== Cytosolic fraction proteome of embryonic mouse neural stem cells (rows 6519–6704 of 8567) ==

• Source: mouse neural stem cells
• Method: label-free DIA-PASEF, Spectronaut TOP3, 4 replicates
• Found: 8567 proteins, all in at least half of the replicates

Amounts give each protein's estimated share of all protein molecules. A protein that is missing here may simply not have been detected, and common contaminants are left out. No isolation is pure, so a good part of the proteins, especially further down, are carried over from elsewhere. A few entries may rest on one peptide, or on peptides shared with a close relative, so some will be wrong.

Arhgap11a (Rho GTPase-activating protein 11A): 8 ppm, known location: nucleus; Lrch4 (Leucine-rich repeat and calponin homology domain-containing protein 4): 8 ppm, known location: cell membrane; Zcchc14 (Zinc finger CCHC domain-containing protein 14): 8 ppm; Vcam1 (Vascular cell adhesion protein 1): 8 ppm, known location: cell membrane and secreted; Bet1 (BET1 homolog): 8 ppm, known location: endoplasmic reticulum and Golgi; Pias1 (E3 SUMO-protein ligase PIAS1): 8 ppm, known location: nucleus and pml body; Sv2b (Synaptic vesicle glycoprotein 2B): 8 ppm, known location: cytoplasmic vesicle and secretory vesicle; Col5a1 (Collagen alpha-1(V) chain): 8 ppm, known location: secreted and extracellular space; Twnk (Twinkle mtDNA helicase): 8 ppm, known location: mitochondrion; Spg7 (Mitochondrial inner membrane m-AAA protease component paraplegin): 8 ppm, detected in 3 of 4, known location: mitochondrion; Nprl2 (GATOR1 complex protein NPRL2): 8 ppm, known location: lysosome; Akap10 (A-kinase anchor protein 10, mitochondrial): 8 ppm, known location: mitochondrion and membrane; Nudt7 (Peroxisomal coenzyme A diphosphatase NUDT7): 8 ppm, known location: peroxisome; Rgs3 (Regulator of G-protein signaling 3): 8 ppm, known location: cytoplasm and cell membrane; Gprc5b (G-protein coupled receptor family C group 5 member B): 8 ppm, known location: cell membrane and cytoplasmic vesicle membrane; Sipa1l2 (Signal-induced proliferation-associated 1-like protein 2): 8 ppm; Elmo1 (Engulfment and cell motility protein 1): 8 ppm, known location: cytoplasm and cell membrane; Taf1a (TATA box-binding protein-associated factor RNA polymerase I subunit A): 8 ppm, known location: nucleus and nucleolus; Gpx3 (Glutathione peroxidase 3): 8 ppm, known location: secreted; Sft2d3 (Vesicle transport protein SFT2C): 8 ppm, known location: membrane; Birc5 (Baculoviral IAP repeat-containing protein 5): 8 ppm, known location: cytoplasm and nucleus; F11r (Junctional adhesion molecule A): 8 ppm, detected in 3 of 4, known location: cell junction and tight junction; Bltp3b (Bridge-like lipid transfer protein family member 3B): 8 ppm, known location: cytoplasm and cytosol; Arhgef10 (Rho guanine nucleotide exchange factor 10): 8 ppm; Dpf2 (Zinc finger protein ubi-d4): 8 ppm, known location: nucleus and cytoplasm; Jak1 (Tyrosine-protein kinase JAK1): 8 ppm, known location: endomembrane system; U2af1l4 (Splicing factor U2AF 26 kDa subunit): 7.9 ppm, known location: nucleus and cytoplasm; Bad (Bcl2-associated agonist of cell death): 7.9 ppm, known location: mitochondrion and cytoplasm.
Pdzrn3 (E3 ubiquitin-protein ligase PDZRN3): 7.9 ppm, known location: synapse and cytoplasm; Pip5k1a (Phosphatidylinositol 4-phosphate 5-kinase type-1 alpha): 7.9 ppm, known location: cell membrane and cytoplasm; Champ1 (Chromosome alignment-maintaining phosphoprotein 1): 7.9 ppm, known location: nucleus and chromosome; Kdm1b (Lysine-specific histone demethylase 1B): 7.9 ppm, known location: nucleus and chromosome; Sstr2 (Somatostatin receptor type 2): 7.9 ppm, known location: cell membrane and cytoplasm; Eid3 (EP300-interacting inhibitor of differentiation 3): 7.9 ppm, detected in 3 of 4, known location: nucleus and cytoplasm; Abcb10 (ATP-binding cassette sub-family B member 10, mitochondrial): 7.9 ppm, known location: mitochondrion; Cbx6 (Chromobox protein homolog 6): 7.9 ppm, known location: nucleus and chromosome; Ubl3 (Ubiquitin-like protein 3): 7.9 ppm, known location: cell membrane; Alpl (Alkaline phosphatase, tissue-nonspecific isozyme): 7.9 ppm, known location: cell membrane and extracellular vesicle membrane; Fbxo11 (F-box only protein 11): 7.9 ppm, known location: nucleus and chromosome; Alg9 (Alpha-1,2-mannosyltransferase ALG9): 7.9 ppm, detected in 3 of 4, known location: endoplasmic reticulum; Tmem70 (Transmembrane protein 70, mitochondrial): 7.9 ppm, known location: mitochondrion; Abhd6 (Monoacylglycerol lipase ABHD6): 7.9 ppm, known location: late endosome membrane and lysosome; Zfpl1 (Zinc finger protein-like 1): 7.9 ppm, known location: Golgi; Zbtb1 (Zinc finger and BTB domain-containing protein 1): 7.9 ppm, known location: nucleus and nucleoplasm; Hexim2 (Protein HEXIM2): 7.9 ppm, known location: nucleus; Dph3 (Diphthamide biosynthesis protein 3): 7.9 ppm, known location: cytoplasm and nucleus; Mast2 (Microtubule-associated serine/threonine-protein kinase 2): 7.9 ppm, known location: membrane and cytoplasm; Jund (Transcription factor JunD): 7.9 ppm, known location: nucleus; Wars2 (Tryptophan--tRNA ligase, mitochondrial): 7.9 ppm, known location: mitochondrion; Meis3 (Homeobox protein Meis3): 7.9 ppm, detected in 3 of 4, known location: nucleus; Snx16 (Sorting nexin-16): 7.9 ppm, known location: early endosome membrane and late endosome membrane; Rcan3 (Calcipressin-3): 7.9 ppm; Gpat4 (Glycerol-3-phosphate acyltransferase 4): 7.9 ppm, known location: endoplasmic reticulum; Kdm6a (Lysine-specific demethylase 6A): 7.9 ppm, known location: nucleus; Ndc1 (Nucleoporin NDC1): 7.9 ppm, known location: nucleus and nuclear pore complex; Zfp90 (Zinc finger protein 90): 7.9 ppm, known location: nucleus.
Eif4ebp2 (Eukaryotic translation initiation factor 4E-binding protein 2): 7.9 ppm, known location: cytoplasm and nucleus; Zyg11a (Protein zyg-11 homolog A): 7.9 ppm, detected in 3 of 4; Erlec1 (Endoplasmic reticulum lectin 1): 7.9 ppm, known location: endoplasmic reticulum; Sult4a1 (Sulfotransferase 4A1): 7.9 ppm, known location: cytoplasm; Atp1a2 (Sodium/potassium-transporting ATPase subunit alpha-2): 7.8 ppm, known location: membrane and cell membrane; Ssx2ip (Afadin- and alpha-actinin-binding protein): 7.8 ppm, known location: cell junction and adherens junction; Pomgnt2 (Protein O-linked-mannose beta-1,4-N-acetylglucosaminyltransferase 2): 7.8 ppm, detected in 3 of 4, known location: endoplasmic reticulum; Bet1l (BET1-like protein): 7.8 ppm, known location: Golgi; Ncoa6 (Nuclear receptor coactivator 6): 7.8 ppm, known location: nucleus; St8sia2 (Alpha-2,8-sialyltransferase 8B): 7.8 ppm, known location: Golgi and secreted; Svop (Synaptic vesicle 2-related protein): 7.8 ppm, known location: cytoplasmic vesicle and secretory vesicle; Napb (Beta-soluble NSF attachment protein): 7.8 ppm, known location: membrane; Plcxd2 (PI-PLC X domain-containing protein 2): 7.8 ppm, detected in 3 of 4, known location: nucleus; Mpp1 (55 kDa erythrocyte membrane protein): 7.8 ppm, known location: cell membrane and cell projection; Cbs (Cystathionine beta-synthase): 7.8 ppm, known location: cytoplasm and nucleus; Gdap1 (Ganglioside-induced differentiation-associated protein 1): 7.8 ppm, detected in 3 of 4, known location: mitochondrion and cytoplasm; Ptpn4 (Tyrosine-protein phosphatase non-receptor type 4): 7.8 ppm, known location: cell membrane and cytoplasm; Eif2s3y (Eukaryotic translation initiation factor 2 subunit 3, Y-linked): 7.8 ppm; Enkd1 (Enkurin domain-containing protein 1): 7.8 ppm, known location: cytoplasm and cytoskeleton; Tmub1 (Transmembrane and ubiquitin-like domain-containing protein 1): 7.8 ppm, known location: membrane and postsynaptic cell membrane; Lca5 (Lebercilin): 7.8 ppm, known location: cytoplasm and cytoskeleton; Alg8 (Dolichyl pyrophosphate Glc1Man9GlcNAc2 alpha-1,3-glucosyltransferase): 7.8 ppm, known location: endoplasmic reticulum; Trmt10c (tRNA methyltransferase 10 homolog C): 7.8 ppm, known location: mitochondrion; Ildr2 (Immunoglobulin-like domain-containing receptor 2): 7.8 ppm, detected in 3 of 4, known location: endoplasmic reticulum and cell junction; Plekha8 (Pleckstrin homology domain-containing family A member 8): 7.8 ppm, known location: Golgi and membrane; Mtif3 (Translation initiation factor IF-3, mitochondrial): 7.8 ppm, known location: mitochondrion; Csnk1g2 (Casein kinase I isoform gamma-2): 7.8 ppm, known location: cytoplasm and cell cortex; Ggt7 (Glutathione hydrolase 7): 7.8 ppm, known location: membrane.
Mgmt (Methylated-DNA--protein-cysteine methyltransferase): 7.8 ppm, known location: nucleus; Fbxo38 (F-box only protein 38): 7.8 ppm, known location: cytoplasm and cytosol; Sox13 (Transcription factor SOX-13): 7.8 ppm, known location: nucleus and cytoplasm; Apbb1ip (Amyloid beta A4 precursor protein-binding family B member 1-interacting protein): 7.8 ppm, known location: cell membrane and cell projection; Dhx34 (Probable ATP-dependent RNA helicase DHX34): 7.8 ppm; Tet2 (Methylcytosine dioxygenase TET2): 7.8 ppm, known location: nucleus and chromosome; Alyref2 (Aly/REF export factor 2): 7.8 ppm, known location: nucleus and cytoplasm; Brd7 (Bromodomain-containing protein 7): 7.8 ppm, known location: nucleus and chromosome; Mfn2 (Mitofusin-2): 7.7 ppm, known location: mitochondrion; Ube2w (Ubiquitin-conjugating enzyme E2 W): 7.7 ppm, known location: nucleus; Selenot (Thioredoxin reductase-like selenoprotein T): 7.7 ppm, known location: endoplasmic reticulum; Slc1a5 (Neutral amino acid transporter B(0)): 7.7 ppm, known location: cell membrane and melanosome; Ecsit (Evolutionarily conserved signaling intermediate in Toll pathway, mitochondrial): 7.7 ppm, known location: cytoplasm and nucleus; Setd1b (Histone-lysine N-methyltransferase SETD1B): 7.7 ppm, known location: nucleus and chromosome; Ptprm (Receptor-type tyrosine-protein phosphatase mu): 7.7 ppm, detected in 3 of 4, known location: cell membrane; Dtx2 (Probable E3 ubiquitin-protein ligase DTX2): 7.7 ppm, known location: cytoplasm and nucleus; Rdh13 (Retinol dehydrogenase 13): 7.7 ppm, known location: mitochondrion; Arhgap18 (Rho GTPase-activating protein 18): 7.7 ppm, known location: cytoplasm; Katnbl1 (KATNB1-like protein 1): 7.7 ppm, known location: nucleus and cytoplasm; Dstyk (Dual serine/threonine and tyrosine protein kinase): 7.7 ppm, known location: cytoplasm and cell membrane; Slc25a23 (Mitochondrial adenyl nucleotide antiporter SLC25A23): 7.7 ppm, known location: mitochondrion; Akap1 (A-kinase anchor protein 1, mitochondrial): 7.7 ppm, known location: mitochondrion and endoplasmic reticulum; Kif13a (Kinesin-like protein KIF13A): 7.7 ppm, known location: Golgi and cytoplasm; Lysmd1 (LysM and putative peptidoglycan-binding domain-containing protein 1): 7.7 ppm; Trim46 (Tripartite motif-containing protein 46): 7.7 ppm, known location: cell projection and axon; Pacc1 (Proton-activated chloride channel): 7.7 ppm, known location: cell membrane; Ogfod3 (2-oxoglutarate and iron-dependent oxygenase domain-containing protein 3): 7.7 ppm, known location: membrane; Kdm5a (Lysine-specific demethylase 5A): 7.7 ppm, known location: nucleus and nucleolus.
Thumpd2 (U6 snRNA (guanine-N(2))-methyltransferase THUMPD2): 7.7 ppm, known location: nucleus; Gpx8 (Probable glutathione peroxidase 8): 7.7 ppm, known location: membrane; Mrpl52 (Large ribosomal subunit protein mL52): 7.6 ppm, known location: mitochondrion; Dbndd1 (Dysbindin domain-containing protein 1): 7.6 ppm; Smurf2 (E3 ubiquitin-protein ligase SMURF2): 7.6 ppm, known location: nucleus and cytoplasm; Cep63 (Centrosomal protein of 63 kDa): 7.6 ppm, known location: cytoplasm and cytoskeleton; Dipk2a (Divergent protein kinase domain 2A): 7.6 ppm, known location: Golgi and cytoplasmic vesicle; Cdh4 (Cadherin-4): 7.6 ppm, known location: cell membrane; Serhl (Serine hydrolase-like protein): 7.6 ppm, known location: cytoplasm and perinuclear region; Fam168b (Myelin-associated neurite-outgrowth inhibitor): 7.6 ppm, detected in 3 of 4, known location: cytoplasm and perinuclear region; Fech (Ferrochelatase, mitochondrial): 7.6 ppm, known location: mitochondrion; Slc35a1 (CMP-sialic acid transporter): 7.6 ppm, known location: Golgi; Heg1 (Protein HEG homolog 1): 7.6 ppm, known location: cell membrane and cell junction; Tmem259 (Membralin): 7.6 ppm, known location: endoplasmic reticulum; Sema5a (Semaphorin-5A): 7.6 ppm, known location: membrane; Glrx2 (Glutaredoxin-2, mitochondrial): 7.6 ppm, known location: mitochondrion and nucleus; Ncln (BOS complex subunit NCLN): 7.6 ppm, known location: endoplasmic reticulum; Zrsr2-ps1 (U2 small nuclear ribonucleoprotein auxiliary factor 35 kDa subunit-related protein 2-like): 7.6 ppm, detected in 3 of 4, known location: nucleus; C2cd2 (C2 domain-containing protein 2): 7.6 ppm, known location: membrane; Sh3bp2 (SH3 domain-binding protein 2): 7.6 ppm; Tspyl2 (Testis-specific Y-encoded-like protein 2): 7.6 ppm, known location: nucleus and cytoplasm; Kirrel1 (Kin of IRRE-like protein 1): 7.6 ppm, known location: cell membrane; Map3k1 (Mitogen-activated protein kinase kinase kinase 1): 7.6 ppm; Cars2 (Probable cysteine--tRNA ligase, mitochondrial): 7.6 ppm, known location: mitochondrion; Tbc1d31 (TBC1 domain family member 31): 7.6 ppm, known location: cytoplasm and cytoskeleton; Mlycd (Malonyl-CoA decarboxylase, mitochondrial): 7.6 ppm, known location: cytoplasm and mitochondrion; Dcaf6 (DDB1- and CUL4-associated factor 6): 7.6 ppm, known location: nucleus; Slc27a1 (Long-chain fatty acid transport protein 1): 7.5 ppm, known location: cell membrane and mitochondrion.
Rab4b (Ras-related protein Rab-4B): 7.5 ppm, known location: cell membrane and early endosome membrane; Pex11b (Peroxisomal membrane protein 11B): 7.5 ppm, known location: peroxisome; Vash2 (Tubulinyl-Tyr carboxypeptidase 2): 7.5 ppm, known location: cytoplasm and secreted; Mta3 (Metastasis-associated protein MTA3): 7.5 ppm, known location: nucleus and cytoplasm; Numb (Protein numb homolog): 7.5 ppm, known location: cell membrane and endosome membrane; Smco4 (Single-pass membrane and coiled-coil domain-containing protein 4): 7.5 ppm, detected in 2 of 4, known location: membrane; Pars2 (Probable proline--tRNA ligase, mitochondrial): 7.5 ppm, known location: mitochondrion; Vps37a (Vacuolar protein sorting-associated protein 37A): 7.5 ppm, known location: late endosome membrane and nucleus; Cdk16 (Cyclin-dependent kinase 16): 7.5 ppm, known location: cytoplasm and cytoplasmic vesicle; Chchd7 (Coiled-coil-helix-coiled-coil-helix domain-containing protein 7): 7.5 ppm, known location: mitochondrion; Rfxap (Regulatory factor X-associated protein): 7.5 ppm, known location: nucleus; Hras (GTPase HRas): 7.5 ppm, known location: cell membrane and Golgi; Acot6 (Acyl-coenzyme A thioesterase 6): 7.5 ppm, detected in 3 of 4, known location: peroxisome; Btbd10 (BTB/POZ domain-containing protein 10): 7.5 ppm, known location: nucleus and cytoplasm; Klhl17 (Kelch-like protein 17): 7.5 ppm, known location: postsynaptic density and synapse; Fam204a (Protein FAM204A): 7.5 ppm; Insm1 (Insulinoma-associated protein 1): 7.5 ppm, known location: nucleus; N4bp2l2 (NEDD4-binding protein 2-like 2): 7.5 ppm; Acot9 (Acyl-coenzyme A thioesterase 9, mitochondrial): 7.5 ppm, known location: mitochondrion; Nr2f2 (COUP transcription factor 2): 7.5 ppm, known location: nucleus; Znf451 (E3 SUMO-protein ligase ZNF451): 7.5 ppm, known location: nucleus and pml body; Adam9 (Disintegrin and metalloproteinase domain-containing protein 9): 7.5 ppm, known location: cell membrane; Nat9 (Alpha/beta-tubulin-N-acetyltransferase 9): 7.5 ppm; Q8VE95 (UPF0598 protein C8orf82 homolog): 7.5 ppm; Nfatc3 (Nuclear factor of activated T-cells, cytoplasmic 3): 7.5 ppm, known location: cytoplasm and nucleus; Hps5 (BLOC-2 complex member HPS5): 7.5 ppm, known location: cytoplasm and cytosol; Ppp4r4 (Serine/threonine-protein phosphatase 4 regulatory subunit 4): 7.5 ppm, known location: cytoplasm; Znf532 (Zinc finger protein 532): 7.5 ppm, known location: nucleus.
Cox15 (Heme A synthase COX15): 7.5 ppm, known location: mitochondrion; Tppp3 (Tubulin polymerization-promoting protein family member 3): 7.5 ppm, known location: cytoplasm and cytoskeleton; Myl6b (Myosin light chain 6B): 7.5 ppm; Cep170b (Centrosomal protein of 170 kDa protein B): 7.5 ppm, known location: cytoplasm and cytoskeleton; Sat2 (Thialysine N-epsilon-acetyltransferase): 7.4 ppm, known location: cytoplasm; Pex6 (Peroxisomal ATPase PEX6): 7.4 ppm, known location: cytoplasm and cytosol; Timm29 (Mitochondrial import inner membrane translocase subunit Tim29): 7.4 ppm, known location: mitochondrion; Agpat3 (1-acyl-sn-glycerol-3-phosphate acyltransferase gamma): 7.4 ppm, known location: endoplasmic reticulum and nucleus; Esco2 (N-acetyltransferase ESCO2): 7.4 ppm, known location: nucleus and chromosome; Mib2 (E3 ubiquitin-protein ligase MIB2): 7.4 ppm, known location: cytoplasm and endosome; Cptp (Ceramide-1-phosphate transfer protein): 7.4 ppm, detected in 3 of 4, known location: cytoplasm and cytosol; Neurod6 (Neurogenic differentiation factor 6): 7.4 ppm, detected in 3 of 4, known location: nucleus; Pcgf5 (Polycomb group RING finger protein 5): 7.4 ppm, detected in 3 of 4, known location: nucleus and nucleoplasm; Nuak1 (NUAK family SNF1-like kinase 1): 7.4 ppm, known location: nucleus and cytoplasm; Mier2 (Mesoderm induction early response protein 2): 7.4 ppm, known location: nucleus; Styx (Serine/threonine/tyrosine-interacting protein): 7.4 ppm, known location: nucleus and cytoplasm; Tmtc3 (Protein O-mannosyl-transferase TMTC3): 7.4 ppm, known location: membrane and endoplasmic reticulum; Slc20a1 (Sodium-dependent phosphate transporter 1): 7.4 ppm, known location: cell membrane.